## TBS-soluble proteome of wild-type mouse hippocampus [1-244 of 1467]

Hippocampi from 7-month-old female wild-type mice were homogenized in Tris-buffered saline without detergent. The cleared supernatant, which holds the soluble proteins, was digested and analysed by label-free data-independent mass spectrometry with amounts estimated from each protein's three most intense peptides. These animals served as controls for mice lacking functional STAT1, the transcription factor that carries interferon-alpha and interferon-gamma signals into the nucleus.

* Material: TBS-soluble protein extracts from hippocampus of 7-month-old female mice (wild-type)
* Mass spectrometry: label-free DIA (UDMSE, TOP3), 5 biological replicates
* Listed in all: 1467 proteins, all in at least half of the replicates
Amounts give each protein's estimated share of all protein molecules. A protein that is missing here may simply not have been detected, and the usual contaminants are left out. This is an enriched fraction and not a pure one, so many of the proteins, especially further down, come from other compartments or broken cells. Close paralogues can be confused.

| rank | gene | protein | share (ppm) | seen in |
| --- | --- | --- | --- | --- |
| 1 | Tuba1a | Tubulin alpha-1A chain | 16000 | 5/5 |
| 2 | Tuba4a | Tubulin alpha-4A chain | 15000 | 5/5 |
| 3 | Actb | Actin, cytoplasmic 1 | 14000 | 5/5 |
| 4 | Gapdh | Glyceraldehyde-3-phosphate dehydrogenase | 14000 | 5/5 |
| 5 | Ywhaz | 14-3-3 protein zeta/delta | 14000 | 5/5 |
| 6 | Ckb | Creatine kinase B-type | 12000 | 5/5 |
| 7 | Tuba3a | Tubulin alpha-3 chain | 11000 | 5/5 |
| 8 | Dpysl2 | Dihydropyrimidinase-related protein 2 | 10000 | 5/5 |
| 9 | Aldoa | Fructose-bisphosphate aldolase A | 9700 | 5/5 |
| 10 | Tubb2a | Tubulin beta-2A chain | 9500 | 5/5 |
| 11 | Calm1 | Calmodulin-1 | 9300 | 5/5 |
| 12 | Eno1 | Alpha-enolase | 8900 | 5/5 |
| 13 | Tubb4a | Tubulin beta-4A chain | 8600 | 5/5 |
| 14 | Ppia | Peptidyl-prolyl cis-trans isomerase A | 8500 | 5/5 |
| 15 | Ywhae | 14-3-3 protein epsilon | 8300 | 5/5 |
| 16 | Tpi1 | Triosephosphate isomerase | 8100 | 5/5 |
| 17 | Mdh1 | Malate dehydrogenase, cytoplasmic | 8100 | 5/5 |
| 18 | Pkm | Pyruvate kinase PKM | 8000 | 5/5 |
| 19 | Eno2 | Gamma-enolase | 8000 | 5/5 |
| 20 | Hspa8 | Heat shock cognate 71 kDa protein | 7400 | 5/5 |
| 21 | Ywhag | 14-3-3 protein gamma | 7000 | 5/5 |
| 22 | Tuba1b | Tubulin alpha-1B chain | 6800 | 5/5 |
| 23 | Pebp1 | Phosphatidylethanolamine-binding protein 1 | 6700 | 5/5 |
| 24 | Tubb5 | Tubulin beta-5 chain | 6600 | 5/5 |
| 25 | Tubb4b | Tubulin beta-4B chain | 6400 | 5/5 |
| 26 | Cfl1 | Cofilin-1 | 6200 | 5/5 |
| 27 | Ywhab | 14-3-3 protein beta/alpha | 5600 | 5/5 |
| 28 | Aldoc | Fructose-bisphosphate aldolase C | 5600 | 5/5 |
| 29 | Glul | Glutamine synthetase | 5600 | 5/5 |
| 30 | Got1 | Aspartate aminotransferase, cytoplasmic | 5400 | 5/5 |
| 31 | Ldhb | L-lactate dehydrogenase B chain | 5400 | 5/5 |
| 32 | Pgam1 | Phosphoglycerate mutase 1 | 5400 | 5/5 |
| 33 | Tubb3 | Tubulin beta-3 chain | 5300 | 5/5 |
| 34 | Mdh2 | Malate dehydrogenase, mitochondrial | 5300 | 5/5 |
| 35 | Uchl1 | Ubiquitin carboxyl-terminal hydrolase isozyme L1 | 5200 | 5/5 |
| 36 | Pgk1 | Phosphoglycerate kinase 1 | 5000 | 5/5 |
| 37 | Gdi1 | Rab GDP dissociation inhibitor alpha | 5000 | 5/5 |
| 38 | Ywhaq | 14-3-3 protein theta | 4600 | 5/5 |
| 39 | Tppp | Tubulin polymerization-promoting protein | 4600 | 5/5 |
| 40 | Hsp90ab1 | Heat shock protein HSP 90-beta | 4400 | 5/5 |
| 41 | Ppp3ca | Protein phosphatase 3 catalytic subunit alpha | 4400 | 5/5 |
| 42 | Hsp90aa1 | Heat shock protein HSP 90-alpha | 4300 | 5/5 |
| 43 | Ywhah | 14-3-3 protein eta | 4300 | 5/5 |
| 44 | Gstp1 | Glutathione S-transferase P 1 | 4300 | 5/5 |
| 45 | Syn2 | Synapsin-2 | 4200 | 5/5 |
| 46 | Tubb2b | Tubulin beta-2B chain | 4200 | 5/5 |
| 47 | Gpi | Glucose-6-phosphate isomerase | 4200 | 5/5 |
| 48 | Actc1 | Actin, alpha cardiac muscle 1 | 4100 | 5/5 |
| 49 | Syn1 | Synapsin-1 | 4100 | 5/5 |
| 50 | Ca2 | Carbonic anhydrase 2 | 4000 | 5/5 |
| 51 | Eef1a1 | Elongation factor 1-alpha 1 | 4000 | 5/5 |
| 52 | Crym | Ketimine reductase mu-crystallin | 3900 | 5/5 |
| 53 | Gstm1 | Glutathione S-transferase Mu 1 | 3800 | 5/5 |
| 54 | Prdx6 | Peroxiredoxin-6 | 3800 | 5/5 |
| 55 | Ppp3r1 | Calcineurin subunit B type 1 | 3700 | 5/5 |
| 56 | Aco2 | Aconitate hydratase, mitochondrial | 3600 | 5/5 |
| 57 | Dnm1 | Dynamin-1 | 3600 | 5/5 |
| 58 | Prdx2 | Peroxiredoxin-2 | 3500 | 5/5 |
| 59 | Ldha | L-lactate dehydrogenase A chain | 3200 | 5/5 |
| 60 | Arhgdia | Rho GDP-dissociation inhibitor 1 | 3200 | 5/5 |
| 61 | Pfn1 | Profilin-1 | 3200 | 5/5 |
| 62 | Atp6v1b2 | V-type proton ATPase subunit B, brain isoform | 3100 | 5/5 |
| 63 | Atp6v1a | V-type proton ATPase catalytic subunit A | 3100 | 5/5 |
| 64 | Mbp | Myelin basic protein | 3100 | 5/5 |
| 65 | Fkbp1a | Peptidyl-prolyl cis-trans isomerase FKBP1A | 3000 | 5/5 |
| 66 | Eef1a2 | Elongation factor 1-alpha 2 | 3000 | 5/5 |
| 67 | Map2 | Microtubule-associated protein 2 | 3000 | 5/5 |
| 68 | Prdx5 | Peroxiredoxin-5, mitochondrial | 3000 | 5/5 |
| 69 | Cltc | Clathrin heavy chain 1 | 2900 | 5/5 |
| 70 | Snca | Alpha-synuclein | 2800 | 5/5 |
| 71 | Prdx1 | Peroxiredoxin-1 | 2800 | 5/5 |
| 72 | Hpca | Neuron-specific calcium-binding protein hippocalcin | 2800 | 5/5 |
| 73 | Sh3gl2 | Endophilin-A1 | 2600 | 5/5 |
| 74 | Mapt | Microtubule-associated protein tau | 2600 | 5/5 |
| 75 | Crmp1 | Dihydropyrimidinase-related protein 1 | 2600 | 5/5 |
| 76 | Acot7 | Cytosolic acyl coenzyme A thioester hydrolase | 2500 | 5/5 |
| 77 | Park7 | Parkinson disease protein 7 homolog | 2500 | 5/5 |
| 78 | Got2 | Aspartate aminotransferase, mitochondrial | 2400 | 5/5 |
| 79 | Hint1 | Adenosine 5'-monophosphoramidase HINT1 | 2400 | 5/5 |
| 80 | Nsf | Vesicle-fusing ATPase | 2400 | 5/5 |
| 81 | Pfn2 | Profilin-2 | 2400 | 5/5 |
| 82 | Tkt | Transketolase | 2400 | 5/5 |
| 83 | Cycs | Cytochrome c, somatic | 2400 | 5/5 |
| 84 | Uba1 | Ubiquitin-like modifier-activating enzyme 1 | 2400 | 5/5 |
| 85 | Stxbp1 | Syntaxin-binding protein 1 | 2300 | 5/5 |
| 86 | Nme1 | Nucleoside diphosphate kinase A | 2300 | 5/5 |
| 87 | Pea15 | Astrocytic phosphoprotein PEA-15 | 2300 | 5/5 |
| 88 | Ppp2r1a | Serine/threonine-protein phosphatase 2A 65 kDa regulatory subunit A alpha isoform | 2200 | 5/5 |
| 89 | Sncb | Beta-synuclein | 2200 | 5/5 |
| 90 | Cdk17 | Cyclin-dependent kinase 17 | 2200 | 5/5 |
| 91 | Vsnl1 | Visinin-like protein 1 | 2200 | 5/5 |
| 92 | Camk2a | Calcium/calmodulin-dependent protein kinase type II subunit alpha | 2100 | 5/5 |
| 93 | Pygb | Glycogen phosphorylase, brain form | 2100 | 5/5 |
| 94 | Idh3a | Isocitrate dehydrogenase [NAD] subunit alpha, mitochondrial | 2100 | 5/5 |
| 95 | Bcan | Brevican core protein | 2000 | 5/5 |
| 96 | Tubal3 | Tubulin alpha chain-like 3 | 2000 | 5/5 |
| 97 | Glud1 | Glutamate dehydrogenase 1, mitochondrial | 2000 | 5/5 |
| 98 | Ak1 | Adenylate kinase isoenzyme 1 | 2000 | 5/5 |
| 99 | Pacsin1 | Protein kinase C and casein kinase substrate in neurons protein 1 | 2000 | 5/5 |
| 100 | Fabp5 | Fatty acid-binding protein 5 | 2000 | 5/5 |
| 101 | Cplx2 | Complexin-2 | 1900 | 5/5 |
| 102 | Hspe1 | 10 kDa heat shock protein, mitochondrial | 1900 | 5/5 |
| 103 | Wdr1 | WD repeat-containing protein 1 | 1900 | 5/5 |
| 104 | Ndrg2 | Protein NDRG2 | 1900 | 5/5 |
| 105 | Map1a | Microtubule-associated protein 1A | 1900 | 5/5 |
| 106 | Vcp | Transitional endoplasmic reticulum ATPase | 1900 | 5/5 |
| 107 | Ptprz1 | Receptor-type tyrosine-protein phosphatase zeta | 1800 | 5/5 |
| 108 | Dstn | Destrin | 1800 | 5/5 |
| 109 | Mif | Macrophage migration inhibitory factor | 1800 | 5/5 |
| 110 | Syp | Synaptophysin | 1800 | 5/5 |
| 111 | Qdpr | Dihydropteridine reductase | 1800 | 5/5 |
| 112 | Anp32a | Acidic leucine-rich nuclear phosphoprotein 32 family member A | 1700 | 5/5 |
| 113 | Gdi2 | Rab GDP dissociation inhibitor beta | 1700 | 5/5 |
| 114 | Atp6v1e1 | V-type proton ATPase subunit E 1 | 1700 | 5/5 |
| 115 | Mapk1 | Mitogen-activated protein kinase 1 | 1700 | 5/5 |
| 116 | Stip1 | Stress-induced-phosphoprotein 1 | 1600 | 5/5 |
| 117 | Glo1 | Lactoylglutathione lyase | 1600 | 5/5 |
| 118 | Hnrnpk | Heterogeneous nuclear ribonucleoprotein K | 1600 | 5/5 |
| 119 | Actr2 | Actin-related protein 2 | 1600 | 5/5 |
| 120 | Gstm5 | Glutathione S-transferase Mu 5 | 1600 | 5/5 |
| 121 | Ran | GTP-binding nuclear protein Ran | 1600 | 5/5 |
| 122 | Pfkm | ATP-dependent 6-phosphofructokinase, muscle type | 1600 | 5/5 |
| 123 | Capza2 | F-actin-capping protein subunit alpha-2 | 1600 | 5/5 |
| 124 | Actr3 | Actin-related protein 3 | 1600 | 5/5 |
| 125 | Cs | Citrate synthase, mitochondrial | 1500 | 5/5 |
| 126 | Hspa4 | Heat shock 70 kDa protein 4 | 1500 | 5/5 |
| 127 | Gda | Guanine deaminase | 1500 | 5/5 |
| 128 | Cotl1 | Coactosin-like protein | 1500 | 5/5 |
| 129 | Ube2n | Ubiquitin-conjugating enzyme E2 N | 1500 | 5/5 |
| 130 | Dbi | Acyl-CoA-binding protein | 1500 | 5/5 |
| 131 | Cpne6 | Copine-6 | 1500 | 5/5 |
| 132 | Sptan1 | Spectrin alpha chain, non-erythrocytic 1 | 1500 | 5/5 |
| 133 | Tnr | Tenascin-R | 1500 | 5/5 |
| 134 | Arpc1a | Actin-related protein 2/3 complex subunit 1A | 1500 | 5/5 |
| 135 | Arpc4 | Actin-related protein 2/3 complex subunit 4 | 1500 | 5/5 |
| 136 | Vamp2 | Vesicle-associated membrane protein 2 | 1500 | 5/5 |
| 137 | Cap1 | Adenylyl cyclase-associated protein 1 | 1500 | 5/5 |
| 138 | Pura | Transcriptional activator protein Pur-alpha | 1500 | 5/5 |
| 139 | Rps27a | Ubiquitin-ribosomal protein eS31 fusion protein | 1400 | 5/5 |
| 140 | S100b | Protein S100-B | 1400 | 5/5 |
| 141 | Otub1 | Ubiquitin thioesterase OTUB1 | 1400 | 5/5 |
| 142 | Tpm3 | Tropomyosin alpha-3 chain | 1400 | 5/5 |
| 143 | Nme2 | Nucleoside diphosphate kinase B | 1400 | 5/5 |
| 144 | Snap91 | Clathrin coat assembly protein AP180 | 1400 | 5/5 |
| 145 | Map1b | Microtubule-associated protein 1B | 1400 | 5/5 |
| 146 | Hspd1 | 60 kDa heat shock protein, mitochondrial | 1400 | 5/5 |
| 147 | Coro1a | Coronin-1A | 1400 | 5/5 |
| 148 | Fscn1 | Fascin | 1400 | 5/5 |
| 149 | Ptges3 | Prostaglandin E synthase 3 | 1400 | 5/5 |
| 150 | Map2k1 | Dual specificity mitogen-activated protein kinase kinase 1 | 1400 | 5/5 |
| 151 | Rab3a | Ras-related protein Rab-3A | 1400 | 5/5 |
| 152 | Ckmt1 | Creatine kinase U-type, mitochondrial | 1300 | 5/5 |
| 153 | Hpcal4 | Hippocalcin-like protein 4 | 1300 | 5/5 |
| 154 | Csrp1 | Cysteine and glycine-rich protein 1 | 1300 | 5/5 |
| 155 | Pdxk | Pyridoxal kinase | 1300 | 5/5 |
| 156 | Tpt1 | Translationally-controlled tumor protein | 1300 | 5/5 |
| 157 | Cnrip1 | CB1 cannabinoid receptor-interacting protein 1 | 1300 | 5/5 |
| 158 | Kif1b | Kinesin-like protein KIF1B | 1300 | 3/5 |
| 159 | Map1lc3a | Microtubule-associated protein 1 light chain 3 alpha | 1300 | 5/5 |
| 160 | Hspa12a | Heat shock 70 kDa protein 12A | 1300 | 5/5 |
| 161 | Eef1b | Elongation factor 1-beta | 1300 | 5/5 |
| 162 | Amph | Amphiphysin | 1300 | 5/5 |
| 163 | Sod1 | Superoxide dismutase [Cu-Zn] | 1300 | 5/5 |
| 164 | Eef2 | Elongation factor 2 | 1200 | 5/5 |
| 165 | Fabp3 | Fatty acid-binding protein, heart | 1200 | 5/5 |
| 166 | Tagln3 | Transgelin-3 | 1200 | 5/5 |
| 167 | Ncald | Neurocalcin-delta | 1200 | 5/5 |
| 168 | Tubb1 | Tubulin beta-1 chain | 1200 | 5/5 |
| 169 | Prkcg | Protein kinase C gamma type | 1200 | 5/5 |
| 170 | Syt1 | Synaptotagmin-1 | 1200 | 5/5 |
| 171 | Phgdh | D-3-phosphoglycerate dehydrogenase | 1200 | 5/5 |
| 172 | Txn | Thioredoxin | 1200 | 5/5 |
| 173 | Ncdn | Neurochondrin | 1200 | 5/5 |
| 174 | Pafah1b2 | Platelet-activating factor acetylhydrolase IB subunit alpha2 | 1200 | 5/5 |
| 175 | Gmfb | Glia maturation factor beta | 1200 | 5/5 |
| 176 | Calb1 | Calbindin | 1200 | 5/5 |
| 177 | Dynll2 | Dynein light chain 2, cytoplasmic | 1200 | 5/5 |
| 178 | Phyhip | Phytanoyl-CoA hydroxylase-interacting protein | 1100 | 5/5 |
| 179 | Map6 | Microtubule-associated protein 6 | 1100 | 5/5 |
| 180 | Pcbp1 | Poly(rC)-binding protein 1 | 1100 | 5/5 |
| 181 | Taldo1 | Transaldolase | 1100 | 5/5 |
| 182 | Nrcam | Neuronal cell adhesion molecule | 1100 | 5/5 |
| 183 | Pitpna | Phosphatidylinositol transfer protein alpha isoform | 1100 | 5/5 |
| 184 | Hnrnpa2b1 | Heterogeneous nuclear ribonucleoproteins A2/B1 | 1100 | 5/5 |
| 185 | Syngr1 | Synaptogyrin-1 | 1000 | 5/5 |
| 186 | Set | Protein SET | 1000 | 5/5 |
| 187 | Dctn2 | Dynactin subunit 2 | 1000 | 5/5 |
| 188 | Pfkp | ATP-dependent 6-phosphofructokinase, platelet type | 1000 | 5/5 |
| 189 | Rap1gds1 | Rap1 GTPase-GDP dissociation stimulator 1 | 1000 | 5/5 |
| 190 | Eif5a | Eukaryotic translation initiation factor 5A-1 | 1000 | 5/5 |
| 191 | Ube2v1 | Ubiquitin-conjugating enzyme E2 variant 1 | 1000 | 5/5 |
| 192 | Anxa5 | Annexin A5 | 1000 | 5/5 |
| 193 | Pdhb | Pyruvate dehydrogenase E1 component subunit beta, mitochondrial | 1000 | 5/5 |
| 194 | Cct3 | T-complex protein 1 subunit gamma | 990 | 5/5 |
| 195 | St13 | Hsc70-interacting protein | 990 | 5/5 |
| 196 | Eif4a2 | Eukaryotic initiation factor 4A-II | 980 | 5/5 |
| 197 | Ppp2ca | Serine/threonine-protein phosphatase 2A catalytic subunit alpha isoform | 980 | 5/5 |
| 198 | Pfkl | ATP-dependent 6-phosphofructokinase, liver type | 970 | 5/5 |
| 199 | Rpsa | Small ribosomal subunit protein uS2 | 970 | 5/5 |
| 200 | Ppp3cc | Serine/threonine-protein phosphatase 2B catalytic subunit gamma isoform | 960 | 5/5 |
| 201 | Cap2 | Adenylyl cyclase-associated protein 2 | 960 | 5/5 |
| 202 | Cct6a | T-complex protein 1 subunit zeta | 960 | 5/5 |
| 203 | Impa1 | Inositol monophosphatase 1 | 960 | 5/5 |
| 204 | Calb2 | Calretinin | 950 | 5/5 |
| 205 | Rps28 | Small ribosomal subunit protein eS28 | 950 | 5/5 |
| 206 | Napb | Beta-soluble NSF attachment protein | 950 | 5/5 |
| 207 | Arf1 | ADP-ribosylation factor 1 | 950 | 5/5 |
| 208 | Arpc2 | Actin-related protein 2/3 complex subunit 2 | 940 | 5/5 |
| 209 | Rtn1 | Reticulon-1 | 930 | 5/5 |
| 210 | Cbr1 | Carbonyl reductase [NADPH] 1 | 930 | 5/5 |
| 211 | Asap2 | Arf-GAP with SH3 domain, ANK repeat and PH domain-containing protein 2 | 920 | 3/5 |
| 212 | Septin7 | Septin-7 | 920 | 5/5 |
| 213 | Prkcb | Protein kinase C beta type | 920 | 5/5 |
| 214 | Ptms | Parathymosin | 900 | 5/5 |
| 215 | Rplp1 | Large ribosomal subunit protein P1 | 890 | 5/5 |
| 216 | Naca | Nascent polypeptide-associated complex subunit alpha, muscle-specific form | 890 | 5/5 |
| 217 | Akr1a1 | Aldo-keto reductase family 1 member A1 | 890 | 5/5 |
| 218 | Relch | RAB11-binding protein RELCH | 880 | 5/5 |
| 219 | Rpl4 | Large ribosomal subunit protein uL4 | 880 | 5/5 |
| 220 | Usp5 | Ubiquitin carboxyl-terminal hydrolase 5 | 880 | 5/5 |
| 221 | Riox1 | Ribosomal oxygenase 1 | 880 | 3/5 |
| 222 | Cmpk1 | UMP-CMP kinase | 870 | 5/5 |
| 223 | Akr1b1 | Aldo-keto reductase family 1 member B1 | 860 | 5/5 |
| 224 | Rev1 | DNA repair protein REV1 | 860 | 4/5 |
| 225 | Clta | Clathrin light chain A | 860 | 5/5 |
| 226 | Dbn1 | Drebrin | 860 | 5/5 |
| 227 | Cct2 | T-complex protein 1 subunit beta | 860 | 5/5 |
| 228 | Ahcyl1 | S-adenosylhomocysteine hydrolase-like protein 1 | 860 | 5/5 |
| 229 | Add1 | Alpha-adducin | 850 | 5/5 |
| 230 | Pcmt1 | Protein-L-isoaspartate(D-aspartate) O-methyltransferase | 850 | 5/5 |
| 231 | Dpysl3 | Dihydropyrimidinase-related protein 3 | 840 | 5/5 |
| 232 | Sh3bgrl3 | SH3 domain-binding glutamic acid-rich-like protein 3 | 840 | 5/5 |
| 233 | Apoe | Apolipoprotein E | 820 | 5/5 |
| 234 | Syne1 | Nesprin-1 | 820 | 5/5 |
| 235 | Ppp1r7 | Protein phosphatase 1 regulatory subunit 7 | 810 | 5/5 |
| 236 | Npepps | Puromycin-sensitive aminopeptidase | 810 | 5/5 |
| 237 | Calr | Calreticulin | 800 | 5/5 |
| 238 | Rplp2 | Large ribosomal subunit protein P2 | 800 | 5/5 |
| 239 | Hsph1 | Heat shock protein 105 kDa | 790 | 5/5 |
| 240 | Bin1 | Myc box-dependent-interacting protein 1 | 790 | 5/5 |
| 241 | Capzb | F-actin-capping protein subunit beta | 790 | 5/5 |
| 242 | Eef1g | Elongation factor 1-gamma | 790 | 5/5 |
| 243 | Mtpn | Myotrophin | 780 | 5/5 |
| 244 | Cct5 | T-complex protein 1 subunit epsilon | 780 | 5/5 |

The most abundant proteins are cytoskeletal tubulins and actin, glycolytic enzymes such as GAPDH, aldolase A, enolase and pyruvate kinase, and several 14-3-3 isoforms, as expected for a cytosolic brain extract. Neuronal markers (gamma-enolase, UCHL1, synapsin-2, DPYSL2) and astrocytic enzymes (glutamine synthetase, aldolase C) rank high, reflecting the mixed cell types of the hippocampus. Because no detergent was used, integral membrane proteins are likely underrepresented.